## Escherichia coli gcvA – Glycine cleavage system transcriptional activator

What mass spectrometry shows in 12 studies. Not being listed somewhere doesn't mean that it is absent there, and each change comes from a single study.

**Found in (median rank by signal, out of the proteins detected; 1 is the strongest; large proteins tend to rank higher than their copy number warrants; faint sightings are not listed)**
  cultured cells (Escherichia coli with Escherichia virus T7) | #1400 of 2700 (1 study)
  cultured cells | #1400 of 2400 (8 studies, middle half 1300 to 1500)
  biofilm | #1500 of 2400 (1 study)

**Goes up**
  human serum vs RPMI medium, 2 h [Escherichia coli clinical strain B36 cells]: 1.5x (n=6)
  human serum vs RPMI medium, 2 h [Escherichia coli clinical strain MS14387 cells]: 1.6x (n=6)
  K4M* strain vs K4e parental strain, during mevalonate production [engineered formatotrophic Escherichia coli K4 strains carrying the mevalonate pathway plasmid]: 2.8x (n=4)
  evolved K4Me1 vs K4e parental strain, during mevalonate production [engineered formatotrophic Escherichia coli K4 strains carrying the mevalonate pathway plasmid]: 2.9x (n=4)

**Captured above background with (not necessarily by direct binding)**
  Resc4 pull-down vs column without bait [soluble lysate of Escherichia coli on Ni-NTA columns]: quantified only in Resc4 bait (n=2)